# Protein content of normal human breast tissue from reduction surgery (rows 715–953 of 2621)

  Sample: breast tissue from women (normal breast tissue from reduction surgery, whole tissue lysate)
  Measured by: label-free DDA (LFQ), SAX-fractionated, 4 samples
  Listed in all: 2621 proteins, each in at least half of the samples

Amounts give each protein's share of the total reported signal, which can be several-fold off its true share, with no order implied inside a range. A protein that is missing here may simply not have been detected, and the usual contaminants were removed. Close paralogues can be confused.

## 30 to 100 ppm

| gene name | protein |
| --- | --- |
| ABI3BP | Target of Nesh-SH3 |
| ACACB | Acetyl-CoA carboxylase 2 |
| ACAD9 | Complex I assembly factor ACAD9, mitochondrial |
| ACSF2 | Medium-chain acyl-CoA ligase ACSF2, mitochondrial |
| ACSL3 | Fatty acid CoA ligase Acsl3 |
| ACSS2 | Acetyl-coenzyme A synthetase, cytoplasmic |
| ADD1 | Alpha-adducin |
| ADIPOQ | Adiponectin |
| ADSL | Adenylosuccinate lyase |
| AIMP1 | Aminoacyl tRNA synthase complex-interacting multifunctional protein 1 |
| AK3 | GTP:AMP phosphotransferase AK3, mitochondrial |
| AKR7A2 | Aflatoxin B1 aldehyde reductase member 2 |
| ALDH1B1 | Aldehyde dehydrogenase X, mitochondrial |
| ANPEP | Aminopeptidase N |
| ANXA7 | Annexin A7 |
| AP2A1 | AP-2 complex subunit alpha-1 |
| AP2A2 | AP-2 complex subunit alpha-2 |
| APEH | Acylamino-acid-releasing enzyme |
| APEX1 | DNA repair nuclease/redox regulator APEX1 |
| APOC3 | Apolipoprotein C-III |
| ARCN1 | Coatomer subunit delta |
| ASAH1 | Acid ceramidase |
| ATL3 | Atlastin-3 |
| ATOX1 | Copper transport protein ATOX1 |
| ATP5ME | ATP synthase F(0) complex subunit e, mitochondrial |
| B2M | Beta-2-microglobulin |
| BANF1 | Barrier-to-autointegration factor |
| BLVRA | Biliverdin reductase A |
| BPNT1 | 3'(2'),5'-bisphosphate nucleotidase 1 |
| C2 | Complement C2 |
| C8A | Complement component C8 alpha chain |
| C8G | Complement component C8 gamma chain |
| CACYBP | Calcyclin-binding protein |
| CAD | Multifunctional protein CAD |
| CARS1 | Cysteine--tRNA ligase, cytoplasmic |
| CAVIN3 | Caveolae-associated protein 3 |
| CD14 | Monocyte differentiation antigen CD14 |
| CD163 | Scavenger receptor cysteine-rich type 1 protein M130 |
| CD47 | Leukocyte surface antigen CD47 |
| CD9 | CD9 antigen |
| CFHR1 | Complement factor H-related protein 1 |
| CMPK1 | UMP-CMP kinase |
| CNN2 | Calponin-2 |
| CNP | 2',3'-cyclic-nucleotide 3'-phosphodiesterase |
| COL15A1 | Collagen alpha-1(XV) chain |
| CORO1A | Coronin-1A |
| CORO1B | Coronin-1B |
| CORO1C | Coronin-1C |
| COX5B | Cytochrome c oxidase subunit 5B, mitochondrial |
| COX7A2 | Cytochrome c oxidase subunit 7A2, mitochondrial |
| CRIP2 | Cysteine-rich protein 2 |
| CTNNA1 | Catenin alpha-1 |
| CTTN | Src substrate cortactin |
| CUTA | Protein CutA |
| CYB5R1 | NADH-cytochrome b5 reductase 1 |
| CYCS | Cytochrome c |
| CYFIP1 | Cytoplasmic FMR1-interacting protein 1 |
| DBN1 | Drebrin |
| DBNL | Drebrin-like protein |
| DDB1 | DNA damage-binding protein 1 |
| DDI2 | Protein DDI1 homolog 2 |
| DDX1 | ATP-dependent RNA helicase DDX1 |
| DHRS7 | Dehydrogenase/reductase SDR family member 7 |
| DLST | Dihydrolipoyllysine-residue succinyltransferase component of 2-oxoglutarate dehydrogenase complex, mitochondrial |
| DNM2 | Dynamin-2 |
| ECI1 | Enoyl-CoA delta isomerase 1, mitochondrial |
| EEA1 | Early endosome antigen 1 |
| EFEMP1 | EGF-containing fibulin-like extracellular matrix protein 1 |
| EFHD2 | EF-hand domain-containing protein D2 |
| EIF2S1 | Eukaryotic translation initiation factor 2 subunit 1 |
| EIF3A | Eukaryotic translation initiation factor 3 subunit A |
| EIF4A3 | Eukaryotic initiation factor 4A-III |
| ELAVL1 | ELAV-like protein 1 |
| ERP44 | Endoplasmic reticulum resident protein 44 |
| FDPS | Farnesyl pyrophosphate synthase |
| FERMT3 | Fermitin family homolog 3 |
| FKBP3 | Peptidyl-prolyl cis-trans isomerase FKBP3 |
| FKBP4 | Peptidyl-prolyl cis-trans isomerase FKBP4 |
| FMOD | Fibromodulin |
| G6PD | Glucose-6-phosphate 1-dehydrogenase |
| GCLC | Glutamate--cysteine ligase catalytic subunit |
| GFPT1 | Glutamine--fructose-6-phosphate aminotransferase [isomerizing] 1 |
| GFUS | GDP-L-fucose synthase |
| GLO1 | Lactoylglutathione lyase |
| GLUL | Glutamine synthetase |
| GNA11 | Guanine nucleotide-binding protein subunit alpha-11 |
| GOT1 | Aspartate aminotransferase, cytoplasmic |
| GPD2 | Glycerol-3-phosphate dehydrogenase, mitochondrial |
| GPX4 | Phospholipid hydroperoxide glutathione peroxidase GPX4 |
| GSR | Glutathione reductase, mitochondrial |
| H1-5 | Histone H1.5 |
| H2AC6/H2AC25/H2AC4/… | Histone H2A type 1-C |
| HDLBP | Vigilin |
| HINT2 | Adenosine 5'-monophosphoramidase HINT2 |
| HLA-DRA | HLA class II histocompatibility antigen, DR alpha chain |
| HNRNPF | Heterogeneous nuclear ribonucleoprotein F |
| HNRNPH3 | Heterogeneous nuclear ribonucleoprotein H3 |
| HNRNPUL2 | Heterogeneous nuclear ribonucleoprotein U-like protein 2 |
| HPRT1 | Hypoxanthine-guanine phosphoribosyltransferase |
| HSPA12A | Heat shock 70 kDa protein 12A |
| IARS2 | Isoleucine--tRNA ligase, mitochondrial |
| IDH3A | Isocitrate dehydrogenase [NAD] subunit alpha, mitochondrial |
| IDH3B | Isocitrate dehydrogenase [NAD] subunit beta, mitochondrial |
| IGHV1-2 | Immunoglobulin heavy variable 1-2 |
| IPO5 | Importin-5 |
| ISOC1 | Isochorismatase domain-containing protein 1 |
| ITGA7 | Integrin alpha-7 |
| KARS1 | Lysine--tRNA ligase |
| LANCL1 | Glutathione S-transferase LANCL1 |
| LBP | Lipopolysaccharide-binding protein |
| LETM1 | Mitochondrial proton/calcium exchanger protein |
| LMAN2 | Vesicular integral-membrane protein VIP36 |
| LONP1 | Lon protease homolog, mitochondrial |
| LRG1 | Leucine-rich alpha-2-glycoprotein |
| LRRC47 | Leucine-rich repeat-containing protein 47 |
| MAT2B | Methionine adenosyltransferase 2 subunit beta |
| ME1 | NADP-dependent malic enzyme |
| MGLL | Monoglyceride lipase |
| MLEC | Malectin |
| MPST | 3-mercaptopyruvate sulfurtransferase |
| MTAP | S-methyl-5'-thioadenosine phosphorylase |
| MX1 | Interferon-induced GTP-binding protein Mx1 |
| MYDGF | Myeloid-derived growth factor |
| MYH11 | Myosin-11 |
| NAMPT | Nicotinamide phosphoribosyltransferase |
| NARS1 | Asparagine--tRNA ligase, cytoplasmic |
| NDRG1 | Protein NDRG1 |
| NDUFA4 | Cytochrome c oxidase subunit NDUFA4 |
| NDUFS3 | NADH dehydrogenase [ubiquinone] iron-sulfur protein 3, mitochondrial |
| NDUFV1 | NADH dehydrogenase [ubiquinone] flavoprotein 1, mitochondrial |
| NDUFV2 | NADH dehydrogenase [ubiquinone] flavoprotein 2, mitochondrial |
| NSF | Vesicle-fusing ATPase |
| NUCB1 | Nucleobindin-1 |
| NUMA1 | Nuclear mitotic apparatus protein 1 |
| OLFML1 | Olfactomedin-like protein 1 |
| OPA1 | Dynamin-like GTPase OPA1, mitochondrial |
| OTUB1 | Ubiquitin thioesterase OTUB1 |
| OXCT1 | Succinyl-CoA:3-ketoacid coenzyme A transferase 1, mitochondrial |
| PABPC1 | Polyadenylate-binding protein 1 |
| PAICS | Bifunctional phosphoribosylaminoimidazole carboxylase/phosphoribosylaminoimidazole succinocarboxamide synthetase |
| PALM2AKAP2 | PALM2-AKAP2 fusion protein |
| PARVA | Alpha-parvin |
| PCBP2 | Poly(rC)-binding protein 2 |
| PCCB | Propionyl-CoA carboxylase beta chain, mitochondrial |
| PCMT1 | Protein-L-isoaspartate(D-aspartate) O-methyltransferase |
| PDLIM5 | PDZ and LIM domain protein 5 |
| PEPD | Xaa-Pro dipeptidase |
| PGLYRP2 | N-acetylmuramoyl-L-alanine amidase |
| PGRMC2 | Membrane-associated progesterone receptor component 2 |
| PML | Protein PML |
| PPL | Periplakin |
| PRMT1 | Protein arginine N-methyltransferase 1 |
| PSAP | Prosaposin |
| PSMB3 | Proteasome subunit beta type-3 |
| PSMB4 | Proteasome subunit beta type-4 |
| PSMB5 | Proteasome subunit beta type-5 |
| PSMC4 | 26S proteasome regulatory subunit 6B |
| PSMC5 | 26S proteasome regulatory subunit 8 |
| PSMD13 | 26S proteasome non-ATPase regulatory subunit 13 |
| PSMD6 | 26S proteasome non-ATPase regulatory subunit 6 |
| PSMD7 | 26S proteasome non-ATPase regulatory subunit 7 |
| PTGR1 | Prostaglandin reductase 1 |
| RAB10 | Ras-related protein Rab-10 |
| RALA | Ras-related protein Ral-A |
| RAP2B | Ras-related protein Rap-2b |
| RBMX | RNA-binding motif protein, X chromosome |
| RBP4 | Retinol-binding protein 4 |
| RCN1 | Reticulocalbin-1 |
| RHOG | Rho-related GTP-binding protein RhoG |
| RNPEP | Aminopeptidase B |
| RO60 | RNA-binding protein RO60 |
| ROCK2 | Rho-associated protein kinase 2 |
| RPA3 | Replication protein A 14 kDa subunit |
| RPL10A | Large ribosomal subunit protein uL1 |
| RPL13A | Large ribosomal subunit protein uL13 |
| RPL23 | Large ribosomal subunit protein uL14 |
| RPL23A | Large ribosomal subunit protein uL23 |
| RPL35A | Large ribosomal subunit protein eL33 |
| RPS14 | Small ribosomal subunit protein uS11 |
| RPS20 | Small ribosomal subunit protein uS10 |
| RPS26/RPS26P11 | Small ribosomal subunit protein eS26 |
| RPS27 | Small ribosomal subunit protein eS27 |
| RPS4X | Small ribosomal subunit protein eS4, X isoform |
| RUVBL2 | RuvB-like 2 |
| S100A1 | Protein S100-A1 |
| S100P | Protein S100-P |
| SAE1 | SUMO-activating enzyme subunit 1 |
| SAR1A | Small COPII coat GTPase SAR1A |
| SARS1 | Serine--tRNA ligase, cytoplasmic |
| SBDS | Ribosome maturation protein SBDS |
| SCFD1 | Sec1 family domain-containing protein 1 |
| SCP2 | Sterol carrier protein 2 |
| SDHB | Succinate dehydrogenase [ubiquinone] iron-sulfur subunit, mitochondrial |
| SEC13 | Protein SEC13 homolog |
| SEC22B | Vesicle-trafficking protein SEC22b |
| SEC31A | Protein transport protein Sec31A |
| SERPINA4 | Kallistatin |
| SERPINA6 | Corticosteroid-binding globulin |
| SET/SETSIP | Protein SET |
| SF3A3 | Splicing factor 3A subunit 3 |
| SF3B3 | Splicing factor 3B subunit 3 |
| SH3GLB1 | Endophilin-B1 |
| SLC25A11 | Mitochondrial 2-oxoglutarate/malate carrier protein |
| SLC2A1 | Solute carrier family 2, facilitated glucose transporter member 1 |
| SMC1A | Structural maintenance of chromosomes protein 1A |
| SNCG | Gamma-synuclein |
| SNX1 | Sorting nexin-1 |
| SNX6 | Sorting nexin-6 |
| SRI | Sorcin |
| STRAP | Serine-threonine kinase receptor-associated protein |
| STT3A | Dolichyl-diphosphooligosaccharide--protein glycosyltransferase subunit STT3A |
| STX7 | Syntaxin-7 |
| SYPL1 | Synaptophysin-like protein 1 |
| TARS1 | Threonine--tRNA ligase 1, cytoplasmic |
| TBCA | Tubulin-specific chaperone A |
| TECR | Very-long-chain enoyl-CoA reductase |
| TFG | Protein TFG |
| TMEM109 | Voltage-gated monoatomic cation channel TMEM109 |
| TMEM43 | Transmembrane protein 43 |
| TMOD3 | Tropomodulin-3 |
| TNC | Tenascin |
| TNKS1BP1 | 182 kDa tankyrase-1-binding protein |
| TOMM70 | Mitochondrial import receptor subunit TOM70 |
| TPD52L2 | Tumor protein D54 |
| TRIM25 | E3 ubiquitin/ISG15 ligase TRIM25 |
| TRIM28 | Transcription intermediary factor 1-beta |
| TSN | Translin |
| TTLL12 | Tubulin--tyrosine ligase-like protein 12 |
| TWF2 | Twinfilin-2 |
| UBE2V1/UBE2V2 | Ubiquitin-conjugating enzyme E2 variant 1 |
| UFM1 | Ubiquitin-fold modifier 1 |
| UNC45A | Protein unc-45 homolog A |
| UQCRFS1/UQCRFS1P1 | Cytochrome b-c1 complex subunit Rieske, mitochondrial |
| VAMP3 | Vesicle-associated membrane protein 3 |
| VAPB | Vesicle-associated membrane protein-associated protein B/C |
| VARS1 | Valine--tRNA ligase |
| VDAC3 | Non-selective voltage-gated ion channel VDAC3 |
| VTA1 | Vacuolar protein sorting-associated protein VTA1 homolog |
| YBX1 | Y-box-binding protein 1 |